# Serum metabolites of fed 15-month-old male wild-type mice

Serum was taken from the facial vein of middle-aged male wild-type mice in the fed state. The blood was allowed to clot at room temperature before the serum was separated. Small polar metabolites, fatty acids and sterols were then measured by gas chromatography–mass spectrometry after chemical derivatization.

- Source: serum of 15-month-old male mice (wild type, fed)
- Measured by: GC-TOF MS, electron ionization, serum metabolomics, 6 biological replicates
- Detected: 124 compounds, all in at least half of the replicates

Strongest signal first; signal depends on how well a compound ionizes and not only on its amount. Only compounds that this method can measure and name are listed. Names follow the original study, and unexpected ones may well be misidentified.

| Rank | Metabolite |
| --- | --- |
| 1 | Lactic acid |
| 2 | Urea |
| 3 | Glucose |
| 4 | Stearic acid |
| 5 | Alanine |
| 6 | Pyroglutamic acid |
| 7 | Valine |
| 8 | Cholesterol |
| 9 | Leucine |
| 10 | Tyrosine |
| 11 | Tryptophan |
| 12 | Citric acid |
| 13 | Isoleucine |
| 14 | Lysine |
| 15 | Proline |
| 16 | Ornithine |
| 17 | Glycerol |
| 18 | Glycine |
| 19 | Serine |
| 20 | Threonine |
| 21 | myo-Inositol |
| 22 | Taurine |
| 23 | Phenylalanine |
| 24 | Palmitic acid |
| 25 | Glutamine |
| 26 | Phosphate |
| 27 | Pelargonic acid |
| 28 | Pyruvic acid |
| 29 | Ethanolamine |
| 30 | Methionine |
| 31 | Benzoic acid |
| 32 | Mannose |
| 33 | Pentadecanoic acid |
| 34 | Histidine |
| 35 | Glutamic acid |
| 36 | 3-Hydroxybutyric acid |
| 37 | Inosine |
| 38 | Aspartic acid |
| 39 | 2-Hydroxybutyric acid |
| 40 | Uric acid |
| 41 | Malic acid |
| 42 | Xylose |
| 43 | Asparagine |
| 44 | AMP |
| 45 | Creatinine |
| 46 | Methionine sulfoxide |
| 47 | Citrulline |
| 48 | Arachidic acid |
| 49 | Heptadecanoic acid |
| 50 | 2-Ketoisocaproic acid |
| 51 | 2-Oxoglutaric acid |
| 52 | Fucose |
| 53 | Lauric acid |
| 54 | Threonic acid |
| 55 | N-Methylalanine |
| 56 | Sorbitol |
| 57 | Fumaric acid |
| 58 | Hypoxanthine |
| 59 | Glycolic acid |
| 60 | Mannitol |
| 61 | Ribose |
| 62 | Allantoic acid |
| 63 | Arachidonic acid |
| 64 | Arabitol |
| 65 | Lyxitol |
| 66 | Arabinose |
| 67 | Succinic acid |
| 68 | Glycerol 3-phosphate |
| 69 | Linoleic acid |
| 70 | Hydrocinnamic acid |
| 71 | Glyceric acid |
| 72 | Hexuronic acid |
| 73 | Oleic acid |
| 74 | Cysteine |
| 75 | Lyxose |
| 76 | Aminomalonic acid |
| 77 | Pseudouridine |
| 78 | MG 18:1 |
| 79 | Hippuric acid |
| 80 | Isocitric acid |
| 81 | 2,5-Dihydroxypyrazine |
| 82 | Phosphoethanolamine |
| 83 | Indole-3-lactic acid |
| 84 | Myristic acid |
| 85 | Fructose |
| 86 | Pinitol |
| 87 | Behenic acid |
| 88 | Xanthine |
| 89 | Hexitol |
| 90 | Glycerol 3-galactoside |
| 91 | N-Acetylglutamic acid |
| 92 | Galacturonic acid |
| 93 | Lactamide |
| 94 | Adenosine |
| 95 | beta-Alanine |
| 96 | Cystine |
| 97 | MG 16:0 |
| 98 | Indoxyl sulfate |
| 99 | Xylulose |
| 100 | alpha-Tocopherol |
| 101 | 2-Deoxytetronic acid |
| 102 | Uridine |
| 103 | Uracil |
| 104 | Dehydroascorbic acid |
| 105 | Glucaric acid |
| 106 | 2-Hydroxyglutaric acid |
| 107 | Gluconic acid |
| 108 | Isothreonic acid |
| 109 | Sucrose |
| 110 | Xylitol |
| 111 | Oxalic acid |
| 112 | MG 18:0 |
| 113 | 2-Aminoadipic acid |
| 114 | Palmitoleic acid |
| 115 | Indole-3-acetic acid |
| 116 | Glucose 6-phosphate |
| 117 | Aconitic acid |
| 118 | Capric acid |
| 119 | N-Acetylglycine |
| 120 | Salicylic acid |
| 121 | Thymidine |
| 122 | 2,3-Dihydroxybutanoic acid |
| 123 | Gondoic acid |
| 124 | p-Tolyl glucuronide |

Lactate, urea and glucose lead the list, with stearic acid and amino acids such as alanine, valine and leucine also prominent, as expected for circulating blood. Clotting at room temperature for up to 80 minutes lets blood cells keep running glycolysis, which can lower glucose and raise lactate. Plant-derived compounds such as pinitol, glycerol 3-galactoside and benzoic acid most likely come from the chow.